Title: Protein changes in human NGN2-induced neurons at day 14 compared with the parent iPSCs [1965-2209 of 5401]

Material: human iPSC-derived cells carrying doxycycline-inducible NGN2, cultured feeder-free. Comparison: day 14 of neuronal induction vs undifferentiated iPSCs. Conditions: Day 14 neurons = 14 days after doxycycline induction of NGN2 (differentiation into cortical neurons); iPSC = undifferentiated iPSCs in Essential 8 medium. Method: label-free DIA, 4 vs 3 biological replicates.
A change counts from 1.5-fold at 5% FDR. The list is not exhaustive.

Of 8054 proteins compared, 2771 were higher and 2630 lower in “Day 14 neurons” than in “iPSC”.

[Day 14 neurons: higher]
SNRK [Q9NRH2]: 4.3×, 4/4 agree, q=8e-06; LIN7A [O14910]: 4.3×, 4/4 agree, q=1e-07; TBC1D25 [Q3MII6]: 4.2×, 4/4 agree, q=4e-06; ICA1 [Q05084]: 4.2×, 4/4 agree, q=4e-08; MON1A [Q86VX9]: 4.2×, 4/4 agree, q=6e-06; KHDRBS2 [Q5VWX1]: 4.2×, 4/4 agree, q=3e-06; POMT2 [Q9UKY4]: 4.2×, 4/4 agree, q=7e-07; CDH6 [P55285]: 4.2×, 4/4 agree, q=7e-07; TOMM40L [Q969M1]: 4.2×, 4/4 agree, q=9e-08; ZNF445 [P59923]: 4.2×, 4/4 agree, q=7e-07; IFRD1 [O00458]: 4.2×, 4/4 agree, q=2e-07; OTULINL [Q9NUU6]: 4.2×, 4/4 agree, q=4e-08; TMEM200A [Q86VY9]: 4.2×, 4/4 agree, q=7e-06; SLFN5 [Q08AF3]: 4.2×, 4/4 agree, q=1e-05; COMMD2 [Q86X83]: 4.2×, 4/4 agree, q=7e-08; VAT1 [Q99536]: 4.2×, 4/4 agree, q=8e-09; PACS2 [Q86VP3]: 4.2×, 4/4 agree, q=3e-08; Mgu [P10746]: 4.2×, 4/4 agree, q=2e-08; DYNC1I1 [O14576]: 4.2×, 4/4 agree, q=3e-06; DCXR [Q7Z4W1]: 4.2×, 4/4 agree, q=2e-10; RPS6KA3 [P51812]: 4.2×, 4/4 agree, q=9e-10; ATP6V0D1 [P61421]: 4.1×, 4/4 agree, q=6e-10; ASPHD2 [Q6ICH7]: 4.1×, 4/4 agree, q=8e-07.
ACADM [P11310]: 4.1×, 4/4 agree, q=3e-10; CCN2 [P29279]: 4.1×, 4/4 agree, q=9e-07; ARRB2 [P32121]: 4.1×, 4/4 agree, q=8e-09; RAB22A [Q9UL26]: 4.1×, 4/4 agree, q=7e-08; PCK2 [Q16822]: 4.1×, 4/4 agree, q=4e-09; MYO6 [Q9UM54]: 4.1×, 4/4 agree, q=3e-10; WDFY3 [Q8IZQ1]: 4.1×, 4/4 agree, q=2e-09; XPR1 [Q9UBH6]: 4.1×, 4/4 agree, q=8e-10; PDXP [Q96GD0]: 4.1×, 4/4 agree, q=1e-07; SULF2 [Q8IWU5]: 4.1×, 4/4 agree, q=8e-08; SOD2 [P04179]: 4.1×, 4/4 agree, q=2e-09; MMAA [Q8IVH4]: 4.1×, 4/4 agree, q=3e-09; CDK5 [Q00535]: 4.1×, 4/4 agree, q=3e-09; CAMKK1 [Q8N5S9]: 4.1×, 4/4 agree, q=1e-05; CCP110 [O43303]: 4.1×, 4/4 agree, q=5e-06; TM7SF2 [O76062]: 4.1×, 4/4 agree, q=4e-09; MSRB2 [Q9Y3D2]: 4.1×, 4/4 agree, q=4e-07; NUDT3 [O95989]: 4.1×, 4/4 agree, q=7e-09; TTYH3 [Q9C0H2]: 4.1×, 4/4 agree, q=1e-07; MECP2 [P51608]: 4×, 4/4 agree, q=1e-09; TMEM30A [Q9NV96]: 4×, 4/4 agree, q=4e-09; KDM1B [Q8NB78]: 4×, 4/4 agree, q=2e-06; CLCN3 [P51790]: 4×, 4/4 agree, q=5e-08.
TOLLIP [Q9H0E2]: 4×, 4/4 agree, q=2e-09; MYO18A [Q92614]: 4×, 4/4 agree, q=2e-10; KIF3B [O15066]: 4×, 4/4 agree, q=3e-09; RMC1 [Q96DM3]: 4×, 4/4 agree, q=5e-06; ZDHHC3 [Q9NYG2]: 4×, 4/4 agree, q=1e-06; TUBA4A [P68366]: 4×, 4/4 agree, q=6e-09; CD55 [P08174]: 4×, 4/4 agree, q=1e-07; DCTN1 [Q14203]: 4×, 4/4 agree, q=3e-10; SLC67A1 [Q96BI1]: 4×, 3/3 agree, q=2e-05; ANKIB1 [Q9P2G1]: 4×, 4/4 agree, q=3e-06; PMVK [Q15126]: 4×, 4/4 agree, q=8e-10; EGFR [P00533]: 4×, 4/4 agree, q=4e-09; GFOD2 [Q3B7J2]: 4×, 4/4 agree, q=2e-05; ZC3HAV1L [Q96H79]: 4×, 4/4 agree, q=3e-07; UBE3B [Q7Z3V4]: 3.9×, 4/4 agree, q=2e-08; PIP4P2 [Q8N4L2]: 3.9×, 4/4 agree, q=6e-10; CABLES2 [Q9BTV7]: 3.9×, 4/4 agree, q=2e-07; CUL9 [Q8IWT3]: 3.9×, 4/4 agree, q=9e-08; TBCEL [Q5QJ74]: 3.9×, 4/4 agree, q=5e-07; ROBO1 [Q9Y6N7]: 3.9×, 4/4 agree, q=2e-09; ZFYVE1 [Q9HBF4]: 3.9×, 4/4 agree, q=3e-08; ACAT1 [P24752]: 3.9×, 4/4 agree, q=1e-09; PRKAR2A [P13861]: 3.9×, 4/4 agree, q=2e-09.
VAV2 [P52735]: 3.9×, 4/4 agree, q=3e-07; CYTH1 [Q15438]: 3.9×, 4/4 agree, q=5e-09; MOB3A [Q96BX8]: 3.9×, 4/4 agree, q=1e-07; MTRES1 [Q9P0P8]: 3.9×, 4/4 agree, q=4e-08; TIGD2 [Q4W5G0]: 3.9×, 4/4 agree, q=4e-07; MAP4K5 [Q9Y4K4]: 3.9×, 4/4 agree, q=4e-10; LYSMD1 [Q96S90]: 3.9×, 4/4 agree, q=8e-08; TMLHE [Q9NVH6]: 3.9×, 4/4 agree, q=4e-08; RUSF1 [Q96GQ5]: 3.9×, 4/4 agree, q=5e-10; KLC4 [Q9NSK0]: 3.9×, 4/4 agree, q=2e-09; SLC25A36 [Q96CQ1]: 3.9×, 4/4 agree, q=3e-06; ARHGAP21 [Q5T5U3]: 3.9×, 4/4 agree, q=1e-08; MPZL1 [O95297]: 3.8×, 4/4 agree, q=1e-08; CHN1 [P15882]: 3.8×, 4/4 agree, q=7e-08; SRGAP1 [Q7Z6B7]: 3.8×, 4/4 agree, q=3e-07; RBP1 [P09455]: 3.8×, 4/4 agree, q=5e-08; IRAK1 [P51617]: 3.8×, 4/4 agree, q=5e-07; TCEAL5 [Q5H9L2]: 3.8×, 4/4 agree, q=3e-06; XPA [P23025]: 3.8×, 4/4 agree, q=1e-06; RAB8B [Q92930]: 3.8×, 4/4 agree, q=1e-08; VCPKMT [Q9H867]: 3.8×, 4/4 agree, q=2e-05; MCOLN1 [Q9GZU1]: 3.8×, 4/4 agree, q=0.0001; DHRS7 [Q9Y394]: 3.8×, 4/4 agree, q=3e-10.
RRAGC [Q9HB90]: 3.8×, 4/4 agree, q=4e-08; ACSS2 [Q9NR19]: 3.8×, 4/4 agree, q=6e-08; PDP1 [Q9P0J1]: 3.8×, 4/4 agree, q=3e-10; EPHA4 [P54764]: 3.8×, 4/4 agree, q=6e-08; CENPA [P49450]: 3.8×, 4/4 agree, q=7e-06; PEX11B [O96011]: 3.8×, 4/4 agree, q=3e-08; SNX15 [Q9NRS6]: 3.8×, 4/4 agree, q=4e-09; SH2B1 [Q9NRF2]: 3.8×, 4/4 agree, q=2e-07; PIK3CA [P42336]: 3.8×, 4/4 agree, q=8e-08; DPYSL2 [Q16555]: 3.8×, 4/4 agree, q=1e-08; CASK [O14936]: 3.8×, 4/4 agree, q=4e-09; KSR1 [Q8IVT5]: 3.8×, 4/4 agree, q=6e-09; DCHS1 [Q96JQ0]: 3.8×, 4/4 agree, q=4e-07; DGKQ [P52824]: 3.7×, 4/4 agree, q=3e-06; PRKCB [P05771]: 3.7×, 4/4 agree, q=1e-07; SACS [Q9NZJ4]: 3.7×, 4/4 agree, q=7e-10; EFNB2 [P52799]: 3.7×, 4/4 agree, q=5e-06; CNNM2 [Q9H8M5]: 3.7×, 4/4 agree, q=3e-08; ABHD10 [Q9NUJ1]: 3.7×, 4/4 agree, q=4e-10; DAAM1 [Q9Y4D1]: 3.7×, 4/4 agree, q=2e-09; SLC7A6 [Q92536]: 3.7×, 4/4 agree, q=1e-08; ARFGEF3 [Q5TH69]: 3.7×, 4/4 agree, q=2e-09; PCDHGB5 [Q9Y5G0]: 3.7×, 4/4 agree, q=4e-07.
ASS1 [P00966]: 3.7×, 4/4 agree, q=8e-10; RAB5B [P61020]: 3.7×, 4/4 agree, q=1e-08; GBA1 [P04062]: 3.7×, 4/4 agree, q=1e-07; RGS10 [O43665]: 3.7×, 4/4 agree, q=2e-07; RAPH1 [Q70E73]: 3.7×, 4/4 agree, q=7e-09; NMT2 [O60551]: 3.7×, 4/4 agree, q=2e-09; UXT [Q9UBK9]: 3.7×, 3/3 agree, q=3e-06; GNS [P15586]: 3.7×, 4/4 agree, q=9e-10.

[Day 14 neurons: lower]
TFB2M [Q9H5Q4]: 3.3×, 4/4 agree, q=4e-07; HPDL [Q96IR7]: 3.3×, 4/4 agree, q=3e-09; POLR1E [Q9GZS1]: 3.3×, 4/4 agree, q=5e-09; MYSM1 [Q5VVJ2]: 3.3×, 2/2 agree, q=8e-05; NCAPG2 [Q86XI2]: 3.3×, 4/4 agree, q=9e-09; SLC38A2 [Q96QD8]: 3.3×, 4/4 agree, q=3e-09; ARAP1 [Q96P48]: 3.2×, 4/4 agree, q=8e-09; DDX18 [Q9NVP1]: 3.2×, 4/4 agree, q=2e-08; CSRP1 [P21291]: 3.2×, 4/4 agree, q=8e-07; NBEAL2 [Q6ZNJ1]: 3.2×, 4/4 agree, q=2e-06; CAPRIN1 [Q14444]: 3.2×, 4/4 agree, q=2e-09; PTMA [P06454]: 3.2×, 4/4 agree, q=0.0006; BOD1L1 [Q8NFC6]: 3.2×, 4/4 agree, q=1e-08; STAT1 [P42224]: 3.2×, 4/4 agree, q=1e-09; GTF2E2 [P29084]: 3.2×, 4/4 agree, q=9e-09; PNO1 [Q9NRX1]: 3.2×, 4/4 agree, q=4e-09; CHST14 [Q8NCH0]: 3.2×, 4/4 agree, q=8e-08; GSE1 [Q14687]: 3.2×, 4/4 agree, q=1e-07.
CIT [O14578]: 3.2×, 4/4 agree, q=1e-08; NVL [O15381]: 3.2×, 4/4 agree, q=4e-09; POLR2G [P62487]: 3.2×, 4/4 agree, q=2e-07; PSMG4 [Q5JS54]: 3.2×, 4/4 agree, q=1e-07; RNASEH2B [Q5TBB1]: 3.2×, 4/4 agree, q=1e-07; CARMIL1 [Q5VZK9]: 3.2×, 4/4 agree, q=8e-08; PHF23 [Q9BUL5]: 3.2×, 4/4 agree, q=4e-07; WDR74 [Q6RFH5]: 3.2×, 4/4 agree, q=1e-08; GLMP [Q8WWB7]: 3.2×, 4/4 agree, q=3e-08; DNAJC2 [Q99543]: 3.2×, 4/4 agree, q=3e-09; EZH2 [Q15910]: 3.2×, 4/4 agree, q=4e-07; SMNDC1 [O75940]: 3.2×, 4/4 agree, q=1e-08; EXOSC5 [Q9NQT4]: 3.2×, 4/4 agree, q=2e-08; TATDN1 [Q6P1N9]: 3.2×, 4/4 agree, q=4e-09; ITPK1 [Q13572]: 3.2×, 4/4 agree, q=4e-09; LGALS1 [P09382]: 3.2×, 4/4 agree, q=2e-07; FKBP14 [Q9NWM8]: 3.2×, 3/3 agree, q=0.0001; PAK1IP1 [Q9NWT1]: 3.2×, 4/4 agree, q=3e-07.
PTK7 [Q13308]: 3.2×, 4/4 agree, q=1e-09; CEP43 [O95684]: 3.2×, 4/4 agree, q=2e-08; CCNK [O75909]: 3.2×, 4/4 agree, q=3e-09; SEMA4B [Q9NPR2]: 3.2×, 4/4 agree, q=8e-08; KMT2D [O14686]: 3.2×, 4/4 agree, q=2e-08; NT5DC1 [Q5TFE4]: 3.2×, 4/4 agree, q=6e-07; PRMT3 [O60678]: 3.1×, 4/4 agree, q=2e-09; ERICH1 [Q86X53]: 3.1×, 2/2 agree, q=8e-06; REXO2 [Q9Y3B8]: 3.1×, 4/4 agree, q=3e-09; DDX27 [Q96GQ7]: 3.1×, 4/4 agree, q=6e-09; NR2C2AP [Q86WQ0]: 3.1×, 4/4 agree, q=2e-07; RANGRF [Q9HD47]: 3.1×, 4/4 agree, q=1e-07; RBM19 [Q9Y4C8]: 3.1×, 4/4 agree, q=1e-08; MRTO4 [Q9UKD2]: 3.1×, 4/4 agree, q=9e-09; SRA1 [Q9HD15]: 3.1×, 4/4 agree, q=3e-06; SPC25 [Q9HBM1]: 3.1×, 4/4 agree, q=7e-06; RBBP6 [Q7Z6E9]: 3.1×, 4/4 agree, q=1e-07; IRF2BPL [Q9H1B7]: 3.1×, 4/4 agree, q=1e-08.
NUP50 [Q9UKX7]: 3.1×, 4/4 agree, q=8e-09; MGA [Q8IWI9]: 3.1×, 4/4 agree, q=4e-07; AJUBA [Q96IF1]: 3.1×, 4/4 agree, q=0.001; NIFK [Q9BYG3]: 3.1×, 4/4 agree, q=1e-08; MIX23 [Q4VC31]: 3.1×, 4/4 agree, q=2e-08; PCDH1 [Q08174]: 3.1×, 4/4 agree, q=6e-08; KRT7 [P08729]: 3.1×, 4/4 agree, q=2e-08; WRAP53 [Q9BUR4]: 3.1×, 3/3 agree, q=4e-07; RACK1 [P63244]: 3.1×, 4/4 agree, q=1e-09; ING5 [Q8WYH8]: 3.1×, 3/3 agree, q=0.0001; DHX37 [Q8IY37]: 3.1×, 4/4 agree, q=7e-08; PLCB3 [Q01970]: 3.1×, 4/4 agree, q=7e-10; CSTF2 [P33240]: 3.1×, 4/4 agree, q=2e-09; LDHA [P00338]: 3.1×, 4/4 agree, q=1e-08; RHOF [Q9HBH0]: 3.1×, 4/4 agree, q=1e-06; RPS4Y1 [P22090]: 3.1×, 4/4 agree, q=7e-08; NCOR2 [Q9Y618]: 3.1×, 4/4 agree, q=6e-08; POLD1 [P28340]: 3.1×, 4/4 agree, q=8e-10.
MKLN1 [Q9UL63]: 3×, 4/4 agree, q=6e-07; DUSP23 [Q9BVJ7]: 3×, 4/4 agree, q=5e-09; COL5A2 [P05997]: 3×, 3/3 agree, q=1e-05; RNF114 [Q9Y508]: 3×, 4/4 agree, q=5e-07; NSA2 [O95478]: 3×, 4/4 agree, q=3e-08; CRTAP [O75718]: 3×, 4/4 agree, q=1e-09; SMARCC1 [Q92922]: 3×, 4/4 agree, q=1e-09; RHOG [P84095]: 3×, 4/4 agree, q=4e-07; CSTF3 [Q12996]: 3×, 4/4 agree, q=1e-09; XRN2 [Q9H0D6]: 3×, 4/4 agree, q=1e-09; HMGXB4 [Q9UGU5]: 3×, 4/4 agree, q=0.0002; LSG1 [Q9H089]: 3×, 4/4 agree, q=2e-08; EXOSC7 [Q15024]: 3×, 4/4 agree, q=6e-08; NOL11 [Q9H8H0]: 3×, 4/4 agree, q=8e-08; MELK [Q14680]: 3×, 2/2 agree, q=9e-07; EIF3G [O75821]: 3×, 4/4 agree, q=2e-08; RANBP2 [P49792]: 3×, 4/4 agree, q=2e-09; ZFHX2 [Q9C0A1]: 3×, 4/4 agree, q=9e-05.
PJA1 [Q8NG27]: 3×, 3/3 agree, q=4e-06; DDX54 [Q8TDD1]: 3×, 4/4 agree, q=9e-09; SNW1 [Q13573]: 3×, 4/4 agree, q=2e-08; ARHGEF1 [Q92888]: 3×, 4/4 agree, q=6e-08; BOD1 [Q96IK1]: 3×, 4/4 agree, q=4e-08; DDX51 [Q8N8A6]: 3×, 4/4 agree, q=2e-07; CA2 [P00918]: 3×, 4/4 agree, q=3e-07; TAF12 [Q16514]: 3×, 4/4 agree, q=4e-06; VASP [P50552]: 3×, 4/4 agree, q=7e-08; FIP1L1 [Q6UN15]: 3×, 4/4 agree, q=1e-09; NCAPH2 [Q6IBW4]: 3×, 4/4 agree, q=6e-07; NUP37 [Q8NFH4]: 3×, 4/4 agree, q=1e-08; HSPB1 [P04792]: 3×, 4/4 agree, q=9e-08; FGFR1 [P11362]: 3×, 4/4 agree, q=2e-06; SPAG7 [O75391]: 3×, 4/4 agree, q=3e-08; UBE2A [P49459]: 3×, 4/4 agree, q=5e-08; MSH6 [P52701]: 3×, 4/4 agree, q=2e-09; GEMIN7 [Q9H840]: 3×, 4/4 agree, q=1e-06.
LMNA [P02545]: 3×, 4/4 agree, q=5e-09; ECD [O95905]: 3×, 4/4 agree, q=2e-08; RBM7 [Q9Y580]: 3×, 4/4 agree, q=3e-08; ORMDL3 [Q8N138]: 3×, 3/3 agree, q=1e-05; RPS12 [P25398]: 3×, 4/4 agree, q=8e-10; RTKN [Q9BST9]: 3×, 4/4 agree, q=2e-06; USP13 [Q92995]: 3×, 4/4 agree, q=2e-07; HMGA1 [P17096]: 3×, 4/4 agree, q=1e-09; NOTCH3 [Q9UM47]: 3×, 3/3 agree, q=1e-05; ARHGEF10 [O15013]: 3×, 4/4 agree, q=5e-07; IGSF1 [Q8N6C5]: 3×, 4/4 agree, q=1e-06; GGCX [P38435]: 3×, 4/4 agree, q=4e-07; TXLNG [Q9NUQ3]: 3×, 4/4 agree, q=6e-09; MYH9 [P35579]: 2.9×, 4/4 agree, q=6e-10.